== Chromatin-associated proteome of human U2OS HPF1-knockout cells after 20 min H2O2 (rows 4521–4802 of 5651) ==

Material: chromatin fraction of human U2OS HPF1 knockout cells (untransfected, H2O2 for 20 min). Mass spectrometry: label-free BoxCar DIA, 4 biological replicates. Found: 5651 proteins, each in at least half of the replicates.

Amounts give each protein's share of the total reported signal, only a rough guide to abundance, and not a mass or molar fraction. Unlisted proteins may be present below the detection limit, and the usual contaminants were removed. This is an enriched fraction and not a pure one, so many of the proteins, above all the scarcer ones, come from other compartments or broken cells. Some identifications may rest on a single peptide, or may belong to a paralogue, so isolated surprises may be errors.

Rank	Symbol	Name	Abundance (ppm)	Detected in	Known location
4521	CASP8AP2	CASP8-associated protein 2	7.4	4/4	cytoplasm and nucleus
4522	MIEN1	Migration and invasion enhancer 1	7.4	4/4	cytoplasm and cytosol
4523	JAK3	Tyrosine-protein kinase JAK3	7.4	3/4	endomembrane system and cytoplasm
4524	MMS19	MMS19 nucleotide excision repair protein homolog	7.4	3/4	nucleus and cytoplasm
4525	MDH1B	Putative malate dehydrogenase 1B	7.4	3/4	
4526	AGO3	Protein argonaute-3	7.4	4/4	cytoplasm and p-body
4527	AARS1	Alanine--tRNA ligase, cytoplasmic	7.4	4/4	cytoplasm and nucleus
4528	SEC24D	Protein transport protein Sec24D	7.4	4/4	cytoplasmic vesicle and copii-coated vesicle membrane
4529	RHOF	Rho-related GTP-binding protein RhoF	7.4	4/4	cell membrane and cytoplasm
4530	METTL16	RNA N(6)-adenosine-methyltransferase METTL16	7.4	4/4	nucleus and cytoplasm
4531	NOB1	RNA-binding protein NOB1	7.3	3/4	nucleus
4532	IGSF3	Immunoglobulin superfamily member 3	7.3	4/4	membrane
4533	STK38	Serine/threonine-protein kinase 38	7.3	4/4	nucleus and cytoplasm
4534	CHST3	Carbohydrate sulfotransferase 3	7.3	4/4	Golgi
4535	TRMT5	tRNA (guanine(37)-N(1))-methyltransferase	7.3	4/4	mitochondrion and nucleus
4536	MAU2	MAU2 chromatid cohesion factor homolog	7.3	4/4	nucleus and nucleoplasm
4537	DCTN1	Dynactin subunit 1	7.3	4/4	cytoplasm and cytoskeleton
4538	PARP10	Protein mono-ADP-ribosyltransferase PARP10	7.3	2/4	nucleus and nucleolus
4539	SPRED2	Sprouty-related, EVH1 domain-containing protein 2	7.3	4/4	cell membrane and cytoplasmic vesicle
4540	ABCA2	ATP-binding cassette sub-family A member 2	7.3	4/4	endosome membrane and lysosome
4541	DCAF4	DDB1- and CUL4-associated factor 4	7.3	4/4	
4542	ERCC6	DNA excision repair protein ERCC-6	7.3	4/4	nucleus and chromosome
4543	NFIA/NFIX	Nuclear factor 1 A-type	7.3	4/4	nucleus
4544	POMK	Protein O-mannose kinase	7.3	3/4	endoplasmic reticulum
4545	SEMA3F	Semaphorin-3F	7.3	4/4	secreted
4546	DUSP3	Dual specificity protein phosphatase 3	7.2	4/4	nucleus and cytoplasm
4547	NMT2	Glycylpeptide N-tetradecanoyltransferase 2	7.2	4/4	cytoplasm and membrane
4548	HCCS	Holocytochrome c-type synthase	7.2	4/4	mitochondrion and membrane
4549	COA5	Cytochrome c oxidase assembly factor 5	7.2	3/4	
4550	FBXL19	F-box/LRR-repeat protein 19	7.2	4/4	cytoplasm and nucleus
4551	CBX6	Chromobox protein homolog 6	7.2	4/4	nucleus and chromosome
4552	CC2D1B	Coiled-coil and C2 domain-containing protein 1B	7.2	4/4	nucleus
4553	NR2F6	Nuclear receptor subfamily 2 group F member 6	7.2	4/4	nucleus
4554	TRAPPC5	Trafficking protein particle complex subunit 5	7.2	4/4	Golgi and endoplasmic reticulum
4555	TMEM132A	Transmembrane protein 132A	7.2	4/4	Golgi and endoplasmic reticulum
4556	MBD4	Methyl-CpG-binding domain protein 4	7.2	4/4	nucleus
4557	SH3BGRL2	SH3 domain-binding glutamic acid-rich-like protein 2	7.2	4/4	nucleus
4558	NIF3L1	NIF3-like protein 1	7.2	3/4	cytoplasm and nucleus
4559	PIH1D1	PIH1 domain-containing protein 1	7.2	4/4	nucleus
4560	SPG7	Mitochondrial inner membrane m-AAA protease component paraplegin	7.2	4/4	mitochondrion
4561	KLHL15	Kelch-like protein 15	7.2	4/4	nucleus
4562	ANAPC10	Anaphase-promoting complex subunit 10	7.2	4/4	
4563	ZNF217	Zinc finger protein 217	7.2	4/4	nucleus
4564	TRUB2	Pseudouridylate synthase TRUB2, mitochondrial	7.1	4/4	mitochondrion
4565	PDCL3	Phosducin-like protein 3	7.1	3/4	cytoplasm and perinuclear region
4566	GULP1	PTB domain-containing engulfment adapter protein 1	7.1	4/4	cytoplasm
4567	PEX13	Peroxisomal membrane protein PEX13	7.1	4/4	peroxisome
4568	ABHD6	Monoacylglycerol lipase ABHD6	7.1	3/4	late endosome membrane and lysosome
4569	TAF5L	TAF5-like RNA polymerase II p300/CBP-associated factor-associated factor 65 kDa subunit 5L	7.1	4/4	nucleus
4570	DCP1A	mRNA-decapping enzyme 1A	7.1	3/4	cytoplasm and p-body
4571	ASXL2	Putative Polycomb group protein ASXL2	7.1	4/4	nucleus
4572	SHROOM3	Protein Shroom3	7.1	4/4	cell junction and adherens junction
4573	PATL1	Protein PAT1 homolog 1	7.1	4/4	cytoplasm and p-body
4574	YIF1B	Protein YIF1B	7.1	4/4	endoplasmic reticulum and Golgi
4575	FBXO46	F-box only protein 46	7.1	4/4	
4576	SLC25A11	Mitochondrial 2-oxoglutarate/malate carrier protein	7.1	4/4	mitochondrion
4577	PBDC1	Protein PBDC1	7.1	4/4	
4578	SRXN1	Sulfiredoxin-1	7.1	4/4	cytoplasm
4579	ZEB1	Zinc finger E-box-binding homeobox 1	7.1	4/4	nucleus
4580	GPX7	Glutathione peroxidase 7	7	3/4	secreted
4581	GHDC	GH3 domain-containing protein	7	4/4	endoplasmic reticulum and nucleus
4582	ITPR3	Inositol 1,4,5-trisphosphate-gated calcium channel ITPR3	7	4/4	endoplasmic reticulum and cytoplasmic vesicle
4583	GCLM	Glutamate--cysteine ligase regulatory subunit	7	4/4	
4584	ACOX3	Peroxisomal acyl-coenzyme A oxidase 3	7	4/4	peroxisome
4585	CCDC88A	Girdin	7	4/4	cell membrane and cytoplasm
4586	PPP6R3	Serine/threonine-protein phosphatase 6 regulatory subunit 3	7	4/4	cytoplasm and nucleus
4587	ALKBH7	Alpha-ketoglutarate-dependent dioxygenase alkB homolog 7, mitochondrial	7	3/4	mitochondrion
4588	TRIM24	Transcription intermediary factor 1-alpha	7	4/4	nucleus and cytoplasm
4589	THG1L	Probable tRNA(His) guanylyltransferase	7	3/4	cytoplasm and mitochondrion
4590	PSMB5	Proteasome subunit beta type-5	7	4/4	cytoplasm and nucleus
4591	VPS33B	Vacuolar protein sorting-associated protein 33B	7	4/4	late endosome membrane and lysosome
4592	RTN2	Reticulon-2	7	4/4	endoplasmic reticulum and sarcoplasmic reticulum membrane
4593	COPS5	COP9 signalosome complex subunit 5	6.9	4/4	cytoplasm and cytosol
4594	TAF1A	TATA box-binding protein-associated factor RNA polymerase I subunit A	6.9	4/4	nucleus and nucleolus
4595	SAP30L	Histone deacetylase complex subunit SAP30L	6.9	3/4	nucleus and nucleolus
4596	TMEM106B	Transmembrane protein 106B	6.9	4/4	late endosome membrane and lysosome
4597	CROT	Peroxisomal carnitine O-octanoyltransferase	6.9	4/4	peroxisome
4598	LETMD1	LETM1 domain-containing protein 1	6.9	4/4	mitochondrion and nucleus
4599	STX8	Syntaxin-8	6.9	4/4	membrane
4600	MTMR10	Myotubularin-related protein 10	6.9	4/4	
4601	SH3BP1	SH3 domain-binding protein 1	6.9	4/4	cell projection and cell junction
4602	PCGF5	Polycomb group RING finger protein 5	6.9	4/4	nucleus and nucleoplasm
4603	PSD3	PH and SEC7 domain-containing protein 3	6.9	3/4	cell membrane and cell projection
4604	DCLRE1B	5' exonuclease Apollo	6.9	4/4	chromosome and telomere
4605	MMS22L	Protein MMS22-like	6.9	4/4	nucleus and chromosome
4606	C1orf198	Uncharacterized protein C1orf198	6.9	4/4	cytoplasm
4607	LGALS3BP	Galectin-3-binding protein	6.9	4/4	secreted and extracellular space
4608	BMAL1	Basic helix-loop-helix ARNT-like protein 1	6.9	4/4	nucleus and cytoplasm
4609	NDUFA1	NADH dehydrogenase [ubiquinone] 1 alpha subcomplex subunit 1	6.8	4/4	mitochondrion
4610	CD46	Membrane cofactor protein	6.8	4/4	cytoplasmic vesicle and secretory vesicle
4611	DBI	Acyl-CoA-binding protein	6.8	4/4	endoplasmic reticulum and Golgi
4612	ARIH1	E3 ubiquitin-protein ligase ARIH1	6.8	4/4	cytoplasm and nucleus
4613	GTF2E2	Transcription initiation factor IIE subunit beta	6.8	4/4	nucleus
4614	KLF5	Krueppel-like factor 5	6.8	4/4	nucleus
4615	CCNE2	G1/S-specific cyclin-E2	6.8	3/4	nucleus
4616	HYCC1	Hyccin	6.8	3/4	cytoplasm and cytosol
4617	CDCA7	Cell division cycle-associated protein 7	6.8	4/4	nucleus and cytoplasm
4618	RAVER2	Ribonucleoprotein PTB-binding 2	6.8	4/4	nucleus and cytoplasm
4619	ADCK5	Uncharacterized aarF domain-containing protein kinase 5	6.8	4/4	membrane
4620	GINS2	DNA replication complex GINS protein PSF2	6.8	4/4	nucleus and chromosome
4621	GCFC2	Intron Large complex component GCFC2	6.7	4/4	nucleus and nucleoplasm
4622	KDM3B	Lysine-specific demethylase 3B	6.7	4/4	nucleus
4623	PLA2G15	Lysosomal phospholipase A and acyltransferase	6.7	4/4	lysosome and secreted
4624	MCU	Calcium uniporter protein, mitochondrial	6.7	4/4	mitochondrion
4625	ASDURF	ASNSD1 upstream open reading frame protein	6.7	4/4	cytoplasm
4626	DAP	Death-associated protein 1	6.7	4/4	
4627	ZBTB44	Zinc finger and BTB domain-containing protein 44	6.7	4/4	nucleus
4628	C9orf85	Uncharacterized protein C9orf85	6.7	4/4	
4629	HAGH	Hydroxyacylglutathione hydrolase, mitochondrial	6.7	3/4	mitochondrion and cytoplasm
4630	ASPHD2	Aspartate beta-hydroxylase domain-containing protein 2	6.7	4/4	membrane
4631	FRMD6	FERM domain-containing protein 6	6.7	4/4	cytoplasm and cell membrane
4632	GUCD1	Protein GUCD1	6.7	4/4	
4633	GLIPR1	Glioma pathogenesis-related protein 1	6.7	4/4	membrane
4634	HAX1	HCLS1-associated protein X-1	6.7	4/4	mitochondrion and endoplasmic reticulum
4635	RND3	Rho-related GTP-binding protein RhoE	6.7	4/4	Golgi
4636	NR1H2	Oxysterols receptor LXR-beta	6.7	4/4	nucleus
4637	ZBTB43	Zinc finger and BTB domain-containing protein 43	6.6	4/4	nucleus
4638	UBE2T	Ubiquitin-conjugating enzyme E2 T	6.6	4/4	nucleus
4639	HDAC6	Protein deacetylase HDAC6	6.6	4/4	cytoplasm and cytoskeleton
4640	NCOR1	Nuclear receptor corepressor 1	6.6	4/4	nucleus
4641	PARL	Presenilin-associated rhomboid-like protein, mitochondrial	6.6	4/4	mitochondrion and nucleus
4642	GOSR2	Golgi SNAP receptor complex member 2	6.6	4/4	Golgi and endoplasmic reticulum
4643	SNX6	Sorting nexin-6	6.6	4/4	early endosome and early endosome membrane
4644	REV1	DNA repair protein REV1	6.6	4/4	nucleus
4645	STX19	Syntaxin-19	6.6	3/4	cell membrane and cytoplasm
4646	CANT1	Soluble calcium-activated nucleotidase 1	6.6	2/4	endoplasmic reticulum and Golgi
4647	MSLN	Mesothelin	6.6	3/4	cell membrane and Golgi
4648	GLRX	Glutaredoxin-1	6.6	4/4	cytoplasm
4649	ACBD5	Acyl-CoA-binding domain-containing protein 5	6.6	4/4	peroxisome
4650	MTFMT	Methionyl-tRNA formyltransferase, mitochondrial	6.6	4/4	mitochondrion
4651	ABL2	Tyrosine-protein kinase ABL2	6.5	4/4	cytoplasm and cytoskeleton
4652	ARHGAP26	Rho GTPase-activating protein 26	6.5	4/4	endosome membrane and cytoplasm
4653	SP110	Sp110 nuclear body protein	6.5	4/4	nucleus
4654	TMEM38B	Trimeric intracellular cation channel type B	6.5	2/4	endoplasmic reticulum
4655	AGPAT1	1-acyl-sn-glycerol-3-phosphate acyltransferase alpha	6.5	4/4	endoplasmic reticulum
4656	NHEJ1	Non-homologous end-joining factor 1	6.5	4/4	nucleus and chromosome
4657	SLC4A10	Sodium-driven chloride bicarbonate exchanger	6.5	3/4	basolateral cell membrane and apical cell membrane
4658	DBF4B	Protein DBF4 homolog B	6.5	3/4	nucleus
4659	NPAT	Protein NPAT	6.5	4/4	nucleus and cajal body
4660	CMTM6	CKLF-like MARVEL transmembrane domain-containing protein 6	6.5	4/4	cell membrane and early endosome membrane
4661	PPP1R13B	Apoptosis-stimulating of p53 protein 1	6.5	4/4	cytoplasm and nucleus
4662	COX7C	Cytochrome c oxidase subunit 7C, mitochondrial	6.5	4/4	mitochondrion
4663	TIMM22	Mitochondrial import inner membrane translocase subunit Tim22	6.5	3/4	mitochondrion
4664	NCOA6	Nuclear receptor coactivator 6	6.5	4/4	nucleus
4665	ZNF444	Zinc finger protein 444	6.4	4/4	nucleus
4666	CARM1	Histone-arginine methyltransferase CARM1	6.4	4/4	nucleus and cytoplasm
4667	HYPK	Huntingtin-interacting protein K	6.4	4/4	nucleus and cytoplasm
4668	PGM3	Phosphoacetylglucosamine mutase	6.4	3/4	
4669	ZSCAN25	Zinc finger and SCAN domain-containing protein 25	6.4	4/4	nucleus
4670	TMEM165	Putative divalent cation/proton antiporter TMEM165	6.4	3/4	Golgi
4671	TMEM120A	Transmembrane protein 120A	6.4	3/4	cell membrane and nucleus
4672	DCAF1	DDB1- and CUL4-associated factor 1	6.4	4/4	cytoplasm and nucleus
4673	PMEL	Melanocyte protein PMEL	6.4	2/4	endoplasmic reticulum and Golgi
4674	RAB43	Ras-related protein Rab-43	6.4	4/4	cytoplasmic vesicle and phagosome
4675	SNX15	Sorting nexin-15	6.4	3/4	cytoplasm and membrane
4676	GLI2/GLI3	Zinc finger protein GLI2	6.4	4/4	nucleus and cytoplasm
4677	TRIM4	E3 ubiquitin-protein ligase TRIM4	6.4	4/4	cytoplasm
4678	PIK3C3	Phosphatidylinositol 3-kinase catalytic subunit type 3	6.4	4/4	midbody and late endosome
4679	RARS2	Probable arginine--tRNA ligase, mitochondrial	6.4	3/4	mitochondrion
4680	WDR11	WD repeat-containing protein 11	6.4	4/4	cytoplasm and cytoskeleton
4681	EFL1	Elongation factor-like GTPase 1	6.4	4/4	
4682	ATRAID	All-trans retinoic acid-induced differentiation factor	6.4	3/4	nucleus and cell membrane
4683	METAP2	Methionine aminopeptidase 2	6.3	4/4	cytoplasm
4684	SLC4A7	Sodium bicarbonate cotransporter 3	6.3	4/4	basolateral cell membrane and apical cell membrane
4685	DROSHA	Ribonuclease 3	6.3	4/4	nucleus and nucleolus
4686	LIN54	Protein lin-54 homolog	6.3	4/4	nucleus
4687	SPANXD/SPANXC	Sperm protein associated with the nucleus on the X chromosome D	6.3	3/4	cytoplasm and nucleus
4688	PTRHD1	Putative peptidyl-tRNA hydrolase PTRHD1	6.3	4/4	
4689	PATJ	InaD-like protein	6.3	4/4	cell junction and tight junction
4690	ANKZF1	tRNA endonuclease ANKZF1	6.3	4/4	cytoplasm
4691	UBE2E2	Ubiquitin-conjugating enzyme E2 E2	6.3	4/4	
4692	NAGK	N-acetyl-D-glucosamine kinase	6.3	3/4	
4693	TANC2	Protein TANC2	6.3	4/4	cell projection and dendritic spine
4694	ARHGEF40	Rho guanine nucleotide exchange factor 40	6.3	4/4	cytoplasm
4695	CNOT10	CCR4-NOT transcription complex subunit 10	6.2	4/4	cytoplasm and nucleus
4696	LRRC15	Leucine-rich repeat-containing protein 15	6.2	4/4	cell membrane
4697	SDC1	Syndecan-1	6.2	3/4	membrane and secreted
4698	NOTCH3	Neurogenic locus notch homolog protein 3	6.2	4/4	cell membrane and nucleus
4699	PRKCD	Protein kinase C delta type	6.2	3/4	cytoplasm and perinuclear region
4700	AKR1B1	Aldo-keto reductase family 1 member B1	6.2	2/4	cytoplasm
4701	CNEP1R1	Nuclear envelope phosphatase-regulatory subunit 1	6.2	4/4	nucleus and cytoplasm
4702	SLC20A1	Sodium-dependent phosphate transporter 1	6.2	4/4	cell membrane
4703	UBXN7	UBX domain-containing protein 7	6.2	4/4	nucleus
4704	HASPIN	Serine/threonine-protein kinase haspin	6.2	4/4	nucleus and chromosome
4705	COL6A3	Collagen alpha-3(VI) chain	6.1	3/4	secreted and extracellular space
4706	LARP4B	La-related protein 4B	6.1	4/4	cytoplasm and cytosol
4707	POLR3D	DNA-directed RNA polymerase III subunit RPC4	6.1	3/4	nucleus
4708	GLT8D1	Glycosyltransferase 8 domain-containing protein 1	6.1	3/4	membrane
4709	MEF2A/MEF2D	Myocyte-specific enhancer factor 2A	6.1	4/4	nucleus
4710	TMEM167A	Protein kish-A	6.1	4/4	Golgi
4711	PUSL1	tRNA pseudouridine synthase-like 1	6.1	4/4	
4712	CRYZL1	Quinone oxidoreductase-like protein 1	6.1	4/4	early endosome
4713	ZRSR2	U2 small nuclear ribonucleoprotein auxiliary factor 35 kDa subunit-related protein 2	6.1	4/4	nucleus
4714	ABCF3	ATP-binding cassette sub-family F member 3	6.1	3/4	
4715	ZC3H3	Zinc finger CCCH domain-containing protein 3	6.1	4/4	nucleus
4716	SNRNP25	U11/U12 small nuclear ribonucleoprotein 25 kDa protein	6.1	3/4	nucleus
4717	ARSA	Arylsulfatase A	6.1	4/4	endoplasmic reticulum and lysosome
4718	SUSD5	Sushi domain-containing protein 5	6	4/4	membrane
4719	SCRN1	Secernin-1	6	4/4	cytoplasm
4720	FTSJ1	tRNA (cytidine(32)/guanosine(34)-2'-O)-methyltransferase	6	4/4	cytoplasm and nucleus
4721	CAPNS1	Calpain small subunit 1	6	4/4	cytoplasm and cell membrane
4722	LRCH2	Leucine-rich repeat and calponin homology domain-containing protein 2	6	3/4	
4723	ELF2	ETS-related transcription factor Elf-2	6	4/4	nucleus
4724	GYG1	Glycogenin-1	6	4/4	cytoplasm and nucleus
4725	SYTL2	Synaptotagmin-like protein 2	6	4/4	cytoplasm and cell membrane
4726	PATZ1	POZ-, AT hook-, and zinc finger-containing protein 1	6	4/4	nucleus
4727	MGAT5	Alpha-1,6-mannosylglycoprotein 6-beta-N-acetylglucosaminyltransferase A	6	4/4	Golgi and secreted
4728	PRKD3	Serine/threonine-protein kinase D3	6	3/4	cytoplasm and membrane
4729	URI1	Unconventional prefoldin RPB5 interactor 1	5.9	4/4	nucleus and cytoplasm
4730	NLGN2	Neuroligin-2	5.9	4/4	cell membrane and postsynaptic cell membrane
4731	PTPRA	Receptor-type tyrosine-protein phosphatase alpha	5.9	3/4	cell membrane and cell junction
4732	CLEC11A	C-type lectin domain family 11 member A	5.9	3/4	cytoplasm and secreted
4733	SGO2	Shugoshin 2	5.9	3/4	nucleus and chromosome
4734	CDK4	Cyclin-dependent kinase 4	5.9	3/4	cytoplasm and nucleus
4735	RELA	Transcription factor p65	5.9	4/4	nucleus and cytoplasm
4736	SLC1A4	Neutral amino acid transporter A	5.9	3/4	membrane and melanosome
4737	KIF18A	Kinesin-like protein KIF18A	5.9	4/4	cell projection and ruffle
4738	FADS3	Fatty acid desaturase 3	5.9	3/4	endoplasmic reticulum
4739	ZYG11B	Protein zyg-11 homolog B	5.9	4/4	cytoplasm
4740	GOLGA4	Golgin subfamily A member 4	5.9	4/4	cytoplasm and Golgi
4741	CCZ1B/CCZ1	Vacuolar fusion protein CCZ1 homolog B	5.9	4/4	lysosome
4742	HMGXB4	HMG domain-containing protein 4	5.9	4/4	nucleus
4743	SVIP	Small VCP/p97-interacting protein	5.9	3/4	membrane and smooth endoplasmic reticulum membrane
4744	ASCC1	Activating signal cointegrator 1 complex subunit 1	5.9	4/4	nucleus
4745	UGGT2	UDP-glucose:glycoprotein glucosyltransferase 2	5.9	4/4	endoplasmic reticulum
4746	TFPT	TCF3 fusion partner	5.8	4/4	nucleus
4747	SFT2D2	Vesicle transport protein SFT2B	5.8	3/4	membrane
4748	TMEM14C	Transmembrane protein 14C	5.8	4/4	mitochondrion
4749	RAB9A	Ras-related protein Rab-9A	5.8	3/4	cell membrane and endoplasmic reticulum
4750	OLFML3	Olfactomedin-like protein 3	5.8	4/4	secreted
4751	FAM241A	Uncharacterized protein FAM241A	5.8	4/4	membrane
4752	GRPEL2	GrpE protein homolog 2, mitochondrial	5.8	4/4	mitochondrion
4753	THEM6	Protein THEM6	5.8	3/4	secreted
4754	TACC1	Transforming acidic coiled-coil-containing protein 1	5.8	4/4	cytoplasm and nucleus
4755	RASGRF2	Ras-specific guanine nucleotide-releasing factor 2	5.8	3/4	cytoplasm and cell membrane
4756	GOLM2	Protein GOLM2	5.8	2/4	membrane
4757	UBA6	Ubiquitin-like modifier-activating enzyme 6	5.8	4/4	
4758	GUSB	Beta-glucuronidase	5.8	4/4	lysosome
4759	ZFP64	Zinc finger protein 64	5.8	4/4	nucleus
4760	BICD2	Protein bicaudal D homolog 2	5.8	4/4	Golgi and cytoplasm
4761	ING2	Inhibitor of growth protein 2	5.8	4/4	nucleus
4762	STON1	Stonin-1	5.8	4/4	cytoplasm and membrane
4763	HINT1	Adenosine 5'-monophosphoramidase HINT1	5.8	4/4	cytoplasm and nucleus
4764	MBOAT2	Membrane-bound glycerophospholipid O-acyltransferase 2	5.7	3/4	endoplasmic reticulum
4765	SMARCAD1	SWI/SNF-related matrix-associated actin-dependent regulator of chromatin subfamily A containing DEAD/H box 1	5.7	4/4	nucleus and chromosome
4766	TEX30	Testis-expressed protein 30	5.7	4/4	
4767	NTMT1	N-terminal Xaa-Pro-Lys N-methyltransferase 1	5.7	4/4	nucleus
4768	ESRRA	Steroid hormone receptor ERR1	5.7	4/4	nucleus and cytoplasm
4769	SREK1IP1	Protein SREK1IP1	5.7	4/4	
4770	ITSN1	Intersectin-1	5.7	4/4	endomembrane system and synapse
4771	C2CD4C	C2 calcium-dependent domain-containing protein 4C	5.7	4/4	
4772	MAP2K3	Dual specificity mitogen-activated protein kinase kinase 3	5.7	4/4	
4773	PRSS3	Trypsin-3	5.7	4/4	secreted
4774	RPAP3	RNA polymerase II-associated protein 3	5.7	4/4	
4775	MXRA7	Matrix-remodeling-associated protein 7	5.7	4/4	membrane
4776	RNF25	E3 ubiquitin-protein ligase RNF25	5.7	4/4	cytoplasm
4777	AK1	Adenylate kinase isoenzyme 1	5.6	4/4	cytoplasm
4778	AVEN	Cell death regulator Aven	5.6	3/4	endomembrane system
4779	SP2	Transcription factor Sp2	5.6	4/4	nucleus
4780	SGO1	Shugoshin 1	5.6	3/4	nucleus and chromosome
4781	LRP10	Low-density lipoprotein receptor-related protein 10	5.6	4/4	membrane and coated pit
4782	FBXL20	F-box/LRR-repeat protein 20	5.6	4/4	cytoplasm
4783	PCYOX1L	Prenylcysteine oxidase 1-like	5.6	4/4	secreted
4784	ALAS1	5-aminolevulinate synthase, non-specific, mitochondrial	5.6	4/4	mitochondrion
4785	JADE2	E3 ubiquitin-protein ligase Jade-2	5.6	3/4	
4786	GPHN	Gephyrin	5.6	3/4	postsynaptic cell membrane and cell membrane
4787	TADA1	Transcriptional adapter 1	5.6	4/4	nucleus
4788	RPUSD4	Pseudouridylate synthase RPUSD4, mitochondrial	5.6	4/4	mitochondrion and nucleus
4789	ALG1	Chitobiosyldiphosphodolichol beta-mannosyltransferase	5.6	2/4	endoplasmic reticulum
4790	PPP1R7	Protein phosphatase 1 regulatory subunit 7	5.6	4/4	nucleus
4791	MFSD10	Major facilitator superfamily domain-containing protein 10	5.6	4/4	nucleus and cell membrane
4792	VPS39	Vam6/Vps39-like protein	5.6	4/4	cytoplasm and lysosome
4793	EHBP1	EH domain-binding protein 1	5.6	4/4	cytoplasm and membrane
4794	SORD	Sorbitol dehydrogenase	5.6	4/4	mitochondrion and cell projection
4795	FARP2	FERM, ARHGEF and pleckstrin domain-containing protein 2	5.5	4/4	
4796	ESCO2	N-acetyltransferase ESCO2	5.5	4/4	nucleus and chromosome
4797	HIVEP2	Transcription factor HIVEP2	5.5	4/4	nucleus
4798	CISD1	CDGSH iron-sulfur domain-containing protein 1	5.5	4/4	mitochondrion
4799	ILDR2	Immunoglobulin-like domain-containing receptor 2	5.5	3/4	endoplasmic reticulum and cell junction
4800	MTERF1	Transcription termination factor 1, mitochondrial	5.5	4/4	mitochondrion
4801	ZGPAT	Zinc finger CCCH-type with G patch domain-containing protein	5.5	4/4	nucleus
4802	SEMA4C	Semaphorin-4C	5.5	4/4	postsynaptic density membrane and cytoplasmic vesicle